LPU83_0199, Putative aminotransferase protein, Rhizobium favelukesii [W6RAY2]

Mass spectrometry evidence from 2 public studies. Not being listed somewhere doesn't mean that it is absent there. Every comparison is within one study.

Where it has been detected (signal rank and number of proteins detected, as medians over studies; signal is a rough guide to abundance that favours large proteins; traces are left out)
- cultured cells  #930 of 3300 (1 study)

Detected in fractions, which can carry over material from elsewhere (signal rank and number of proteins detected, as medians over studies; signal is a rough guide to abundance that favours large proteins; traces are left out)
- cultured cells, cytosol  #460 of 1800 (1 study)
- cultured cells, membranes  #690 of 2800 (1 study)